**Meiotic nuclear division protein 1 homolog (MND1), Homo sapiens [Q9BWT6]**

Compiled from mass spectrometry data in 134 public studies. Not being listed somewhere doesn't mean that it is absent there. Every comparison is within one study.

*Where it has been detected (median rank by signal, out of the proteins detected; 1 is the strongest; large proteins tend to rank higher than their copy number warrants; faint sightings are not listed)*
* HUVEC-CS cells	rank 1300 of 5900 (1 study)
* MFM223 and MDA-MB-231 cells	rank 1600 of 6900 (1 study)
* NT2-D1 cells	rank 1500 of 5000 (1 study)
* HepaRG cells	rank 1400 of 2400 (1 study)
* HL-60 cells	rank 2000 of 4600 (2 studies, 1800 to 2200)
* SEM cells	rank 3000 of 8100 (1 study)
* Kasumi-1 cells	rank 2000 of 3000 (1 study)
* Jurkat cells	rank 3200 of 6800 (11 studies, middle half 2700 to 3800)
* cancer cell lines	rank 3500 of 7300 (1 study)
* NALM-6 cells	rank 3700 of 8100 (1 study)
* RC-K8 cells	rank 3600 of 7800 (1 study)
* OCI-Ly1 cells	rank 3700 of 7900 (1 study)
* embryoid bodies	rank 3600 of 7200 (1 study)
* MAST109 cells	rank 3900 of 8700 (1 study)
* cervical squamous cell carcinoma cells	rank 3400 of 6300 (1 study)
* KYSE-270 cells	rank 3900 of 8300 (1 study)
* MOLT-4 cells	rank 3300 of 5600 (2 studies, 3200 to 3300)
* VL-17A cells	rank 3400 of 6100 (1 study)
* SW480 cells	rank 4200 of 8200 (4 studies, 3400 to 5100)
* U937 cells	rank 3800 of 6800 (2 studies, 3500 to 4200)
* iPSC-derived midbrain progenitor cells	rank 3800 of 6700 (1 study)
* A549 cells	rank 3900 of 6900 (5 studies, 2800 to 4800)
* U1 cells (Homo sapiens with Human immunodeficiency virus 1)	rank 3900 of 6400 (1 study)
* SU.86.86 cells	rank 4300 of 7900 (1 study)
* RKO cells	rank 3800 of 6100 (2 studies, 3600 to 4100)
* MOLM-13 cells	rank 4000 of 6600 (2 studies, 2400 to 5600)
* Mast97 cells	rank 4600 of 8700 (1 study)
* K562 cells	rank 4200 of 7200 (10 studies, middle half 2700 to 4700)
* COR-L24 cells	rank 4600 of 8500 (1 study)
* A549 cells (Homo sapiens with Simian adenovirus Y25 with Severe acute respiratory syndrome coronavirus 2)	rank 4000 of 6400 (1 study)
* A375 cells	rank 4500 of 8000 (3 studies, 3100 to 6100)
* SK-N-BE(2) cells	rank 4400 of 7600 (1 study)
* MDA-MB-231 cells	rank 4100 of 6400 (5 studies, 1800 to 6200)
* MM.1S cells	rank 4500 of 7600 (2 studies, 4200 to 4800)
* induced pluripotent stem cells	rank 4500 of 7600 (4 studies, 1200 to 5800)
* LP-1 cells	rank 4600 of 8100 (1 study)
* neural progenitor cells	rank 4400 of 7300 (3 studies, 2700 to 4600)
* MV4-11 cells	rank 4700 of 8400 (2 studies, 3400 to 6100)
* colon cancer cells	rank 4100 of 6100 (1 study)
* trophectoderm-like cells	rank 4800 of 8600 (1 study)
* HAP1 cells	rank 4400 of 7200 (3 studies, 4300 to 6400)
* double-positive cells	rank 4000 of 5800 (1 study)
* SH-SY5Y cells	rank 4900 of 8600 (6 studies, 4200 to 5900)
* HEK293T cells	rank 4500 of 7300 (8 studies, middle half 3100 to 5400)
* HEK293 cells	rank 5100 of 8900 (5 studies, 3800 to 5300)
* HMy2.C1R cells	rank 4700 of 7700 (1 study)
* HCT116 cells	rank 4400 of 6700 (9 studies, middle half 4200 to 5100)
* OPM-2 cells	rank 4900 of 8100 (1 study)
* SW620 cells	rank 4900 of 7900 (1 study)
* SK-MEL-147 cells	rank 5000 of 8000 (1 study)
* JJN-3 cells	rank 5100 of 8400 (1 study)
* LNCaP cells	rank 5400 of 8800 (1 study)
* Huh7 cells	rank 5600 of 9500 (2 studies, 4800 to 6300)
* 1321N1 cells	rank 6000 of 11000 (1 study)
* HT-29 cells	rank 5000 of 7500 (3 studies, 3600 to 6700)
* Ramos cells	rank 4800 of 6800 (1 study)
* prostate cancer cells	rank 5700 of 9600 (1 study)
* HepG2 cells	rank 5200 of 8000 (4 studies, 3900 to 6600)
* embryonic stem cells	rank 5200 of 8100 (2 studies, 4900 to 5500)
* NCI-H2030 cells	rank 5200 of 7900 (1 study)
* MCF-7 cells	rank 5400 of 8200 (2 studies, 4800 to 5900)
* SNU-C5 cells	rank 5300 of 8000 (1 study)
* KCNR cells	rank 5600 of 8700 (1 study)
* PC-3 cells	rank 5800 of 9000 (1 study)
* SNU-C5 cells (Homo sapiens with Escherichia coli)	rank 5800 of 9100 (1 study)
* NCI-H660 cells	rank 6000 of 9500 (1 study)
* SK-MEL-2 cells	rank 5600 of 8000 (1 study)
* lymphoma cell lines	rank 6000 of 9100 (1 study)
* NCI-H929 cells	rank 5900 of 8500 (1 study)
* MDA-MB-468 cells	rank 7200 of 11000 (1 study)
* LS180 cells	rank 7400 of 11000 (1 study)

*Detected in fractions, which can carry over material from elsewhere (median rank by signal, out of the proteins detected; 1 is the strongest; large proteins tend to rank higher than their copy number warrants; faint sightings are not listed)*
* naive pluripotent stem cells, chromatin	rank 1600 of 5600 (1 study)

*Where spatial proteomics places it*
* nucleus	NCI-H1568 cells, NCI-H2009 cells, NCI-H727 cells
* cytosol, including cytoskeleton (UniProt gives nucleus)	HCC827 cells, NCI-H322 cells

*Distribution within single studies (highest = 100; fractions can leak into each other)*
* haematopoietic and lymphoid cancer cell lines 100, autonomic ganglia cancer cell lines 45, skin cancer cell lines 43, urinary tract cancer cells 42, down to pleura cancer cell lines 18
* CAL-51 cells 100, HCC38 cells 70, HCC1143 cells 63, MCF7 cells 59, down to HCC1419 cells 44
* KYSE-270 cells 100, SU.86.86 cells 89, COR-L24 cells 81, TT cells 15
* Jurkat cells 100, HEK293T cells 45, SK-N-AS cells 41, CAL-33 cells 30
* HLE cells 100, HLF cells 72, PH5CH hepatocytes 60, SNU-182 cells 26, down to SNU-387 cells 4
* HLE cells 100, HLF cells 72, PH5CH cells 60, PH5CM-LTb1 cells 36, down to SNU-387 cells 4
* fractions of neural stem cells: nucleus 100, whole 27, cytosol 18

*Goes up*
* EBV infection (2 days) vs uninfected, in primary B cells isolated from human peripheral blood and cultured: 2.3-fold (n=3)
* EBV infection (4 days) vs uninfected, in primary B cells isolated from human peripheral blood and cultured: 16-fold (n=3)
* EBV infection (7 days) vs uninfected, in primary B cells isolated from human peripheral blood and cultured: 15-fold (n=3)
* EBV infection (14 days) vs uninfected, in primary B cells isolated from human peripheral blood and cultured: 11-fold (n=3)
* EBV infection (28 days) vs uninfected, in primary B cells isolated from human peripheral blood and cultured: 9.7-fold (n=3)
* embryoid bodies vs iPSCs, in embryoid bodies differentiated from human hi12 iPSCs vs human hi12 induced pluripotent stem cells: 1.4-fold (n=3)
* BRG1 knockout after 8 months vs early time point, in human HCT116 colorectal cancer cells: 1.5-fold (n=2)
* 6 h (S phase) vs 0 h after release from palbociclib arrest, in human hTERT-RPE-1 cells synchronised with palbociclib: 1.5-fold (n=2)
* 10 h (G2) vs 0 h after release from palbociclib arrest, in human hTERT-RPE-1 cells synchronised with palbociclib: 1.9-fold (n=2)
* 15 h (M/early G1) vs 0 h after release from palbociclib arrest, in human hTERT-RPE-1 cells synchronised with palbociclib: 2.1-fold (n=2)
* iPSC 201B7 vs parental dermal fibroblasts, in human induced pluripotent stem cells 201B7 vs human dermal fibroblasts HDF1388 in culture: quantified only in iPSC (n=3)
* squamous cell carcinoma vs adenocarcinoma, in early-stage non-small cell lung cancer tumours: 1.4-fold (n=32)
* large cell carcinoma vs adenocarcinoma, in early-stage non-small cell lung cancer tumours: 1.3-fold (n=22)
* large cell neuroendocrine carcinoma vs adenocarcinoma, in early-stage non-small cell lung cancer tumours: 2.1-fold (n=10)
* long-term estrogen-deprived (LTED) vs parental, both serum-starved and unstimulated, in human MCF7 breast cancer cells: 1.5-fold (n=3)
* temozolomide for 6 days vs untreated, in human U251 glioblastoma cells under continuous temozolomide treatment: 1.6-fold (n=5)

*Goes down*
* 6 Gy irradiation (48 h) vs untreated, in PBRM1 knockout cells, in human 1BR3-hTERT immortalized fibroblasts: 2.4-fold (n=2)
* vemurafenib (24 h) vs untreated, in human A375 melanoma cells: 1.6-fold (n=3)
* gefitinib (48 h) vs untreated, both with BCL6 siRNA, in human A431 epidermoid carcinoma cells: 1.3-fold (n=3)
* embryoid body differentiation vs undifferentiated stem cells, in embryoid bodies differentiated from human HS980 embryonic stem cells vs human HS980 embryonic stem cells: 1.3-fold (n=3)
* 5 µM FRB44 vs untreated, in patient-derived GNS166 glioma stem cells cultured as adherent neural stem cell cultures: 1.8-fold (n=4)
* YRDC knockdown vs control knockdown, both in high threonine medium, in human GSC456 glioblastoma stem cells: 1.9-fold (n=4)
* gefitinib-resistant HCC827/GR vs parental HCC827, in human HCC827 lung adenocarcinoma cells: quantified only in HCC827 parental (n=3)
* BI03058451 (1 µM, 24 h) vs DMSO, in human HEK293 cells: 1.4-fold (n=3)
* cycloheximide (100 µg/ml, 24 h) vs DMSO, in human HEK293 cells: 1.4-fold (n=3)
* narciclasine (24 h) vs DMSO, in human HMC3 microglial cells: 1.5-fold (n=3)
* Torin2 (24 h) vs DMSO, in human HMC3 microglial cells: 2.1-fold (n=3)
* PHD2 and GSTP1 double knockout vs control, in human HT29 colorectal cancer cells: 1.5-fold (n=3)
* Ngn2-induced neurons (18 days) vs hiPSCs, in human hiPSC-derived Ngn2-induced neurons vs human hiPSCs: 4.8-fold (n=2)
* day 7 of neuronal induction vs undifferentiated iPSCs, in human iPSC-derived cells carrying doxycycline-inducible NGN2, cultured feeder-free: quantified only in iPSC (n=3)
* ML792 (400 nM, 48 h) vs DMSO vehicle, in human ChiPS4 induced pluripotent stem cells: quantified only in DMSO 0 h (n=4)
* day 17 of differentiation vs day 0, in human induced pluripotent stem cells differentiated into keratinocytes in culture: 3.8-fold (n=5)
* day 7 of neuronal differentiation vs undifferentiated iPSCs, in human KOLF2.1J iPSCs differentiated into neurons in culture: quantified only in day 0 (n=5)
* day 10 of neuronal differentiation vs undifferentiated iPSCs, in human KOLF2.1J iPSCs differentiated into neurons in culture: quantified only in day 0 (n=5)
* day 21 of neuronal differentiation vs undifferentiated iPSCs, in human KOLF2.1J iPSCs differentiated into neurons in culture: quantified only in day 0 (n=5)
* day 28 of neuronal differentiation vs undifferentiated iPSCs, in human KOLF2.1J iPSCs differentiated into neurons in culture: quantified only in day 0 (n=5)
* day 4 of differentiation vs day 0 iPSCs, in human Ff-I01 iPSCs differentiated into hepatocyte-like cells in 2D culture: 1.6-fold (n=2)
* day 7 of differentiation vs day 0 iPSCs, in human Ff-I01 iPSCs differentiated into hepatocyte-like cells in 2D culture: 1.6-fold (n=3)
* day 11 of differentiation vs day 0 iPSCs, in human Ff-I01 iPSCs differentiated into hepatocyte-like cells in 2D culture: 2.2-fold (n=3)
* day 13 of differentiation vs day 0 iPSCs, in human Ff-I01 iPSCs differentiated into hepatocyte-like cells in 2D culture: 4.4-fold (n=3); this study has 2 more such comparisons
* pitavastatin (24 h) vs DMSO, in LacZ-expressing cells, in chronically BRAF-inhibitor adapted human K029A melanoma cells: 1.3-fold (n=3)
* MALAT1 knockdown vs negative control, in human LM3 hepatocellular carcinoma cells: 2.5-fold (n=3)
* 10 nM R1881 vs ethanol vehicle, in human LNCaP cells grown in charcoal-stripped serum medium: quantified only in vehicle (n=3)
* compound T (48 h) vs DMSO, in human LNCaP cells: 1.9-fold (n=3)
* palbociclib (7 days) vs DMSO, in serum-containing medium, in human MDA-MB-231 breast cancer cells: 2.7-fold (n=2)
* palbociclib (7 days) vs DMSO, serum-free medium for the last 24 h, in human MDA-MB-231 breast cancer cells: 2.4-fold (n=3)
* palbociclib (24 h) vs DMSO, in human MM.1S multiple myeloma cells: 1.7-fold (n=2)
* YKL-06-102 (24 h) vs DMSO, in human MM.1S multiple myeloma cells: 1.7-fold (n=2)
* doxycycline-induced CDS2 knockout vs DMSO vehicle, in human OMM2.5 uveal melanoma cells expressing Cas9 with a doxycycline-inducible CDS2 sgRNA: 3.6-fold (n=3)
* RMC-7977 (168 h) vs DMSO, in human PANC-1 pancreatic cancer cells: 1.9-fold (n=3)
* compound T (48 h) vs DMSO, in human PC3 cells: 2-fold (n=3)
* day 3 vs day 0 of neuronal induction, 2D culture, in human ReNcell neural stem cells differentiated into neurons: 6.2-fold (n=2)
* day 8 vs day 0 of neuronal induction, 2D culture, in human ReNcell neural stem cells differentiated into neurons: 11-fold (n=2)
* day 18 vs day 0 of neuronal induction, 2D culture, in human ReNcell neural stem cells differentiated into neurons: 5.7-fold (n=2)
* day 3 vs day 0 of neuronal induction, 3D culture, in human ReNcell neural stem cells differentiated into neurons: 2.6-fold (n=2); this study has 2 more such comparisons
* hypoxia vs normoxia, both at pH 6.4, in human SW1222 colorectal cancer cells: 2.9-fold (n=3)
* acidic pH 6.4 vs pH 7.4, both in hypoxia, in human SW1222 colorectal cancer cells: 1.5-fold (n=3)
* 2% DMSO vs N2B27 medium without DMSO, in human naive pluripotent stem cells differentiated in 2D culture toward trophectoderm: 2.1-fold
* etoposide-resistant WERI-ETOR vs parental WERI-RB1, in human WERI-RB1 retinoblastoma cells: 1.6-fold (n=5)

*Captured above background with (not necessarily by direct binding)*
* nucleosome pull-down vs empty beads, in streptavidin-bead pull-downs from human HEK293T cell lysate: quantified only in nucleosome (n=3)

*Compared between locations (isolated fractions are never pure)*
* immortalized HCMEC/D3 cells vs primary HBMVEC, in Homo sapiens: 8.9-fold higher (n=3)
* HepG2 cells vs PH5CH hepatocytes, in Homo sapiens: 4.4-fold lower (n=3)
* nucleus vs whole cell input, in human neural stem cells: 3.3-fold higher (n=4)
* nucleus vs cytosol, in human neural stem cells: 4.8-fold higher (n=4)
* hSYN1::dTomato+ neurons vs SOX2::EGFP+ progenitors at day 40, in Homo sapiens: 3.2-fold lower (n=3)
* hSYN1::dTomato+ neurons vs SOX2::EGFP+ progenitors at day 90, in Homo sapiens: 2.3-fold lower (n=3)
* hSYN1::dTomato+ neurons vs SOX2::EGFP+ progenitors at day 120, in Homo sapiens: 2.3-fold lower (n=3)